Title: ADF6 – Actin-depolymerizing factor 6 in Arabidopsis thaliana

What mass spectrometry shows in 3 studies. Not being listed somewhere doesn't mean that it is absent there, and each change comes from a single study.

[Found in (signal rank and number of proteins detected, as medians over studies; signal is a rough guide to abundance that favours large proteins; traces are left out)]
* seedling — #3800 of 6100 (1 study)

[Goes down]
* nitrogen starvation vs control with nitrogen [Arabidopsis thaliana Col-0 plants]: 2.3× (n=4)
* nitrogen starvation vs control with nitrogen, in atg5 knockout [Arabidopsis thaliana plants]: 2.1× (n=4)
* carbon starvation vs control with carbon, in atg7 knockout [Arabidopsis thaliana plants]: 2.2× (n=4)
* nitrogen starvation vs control with nitrogen, in atg7 knockout [Arabidopsis thaliana plants]: 1.9× (n=4)
* nitrogen starvation vs control with nitrogen, in atg8 nine-gene mutant [Arabidopsis thaliana plants]: 2.3× (n=4)

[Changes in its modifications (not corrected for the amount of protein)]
* K52 ubiquitination (K-ε-GG) (Q9ZSK2): dexamethasone (10 µM, 6 h, VND7 induction) vs mock, in VND7-VP16-GR line [10-day-old Arabidopsis thaliana seedlings]: 2.2× higher (n=4)